Uncharacterized protein (Atp6v1e1), Cavia porcellus

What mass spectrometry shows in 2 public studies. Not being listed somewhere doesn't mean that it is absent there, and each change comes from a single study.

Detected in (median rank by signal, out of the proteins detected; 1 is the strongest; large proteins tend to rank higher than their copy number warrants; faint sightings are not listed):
  retina — rank 560 of 6600 (1 study)
  choroid — rank 1300 of 6700 (1 study)
  cochlea — rank 650 of 1300 (1 study)
  sclera — rank 1400 of 6100 (1 study)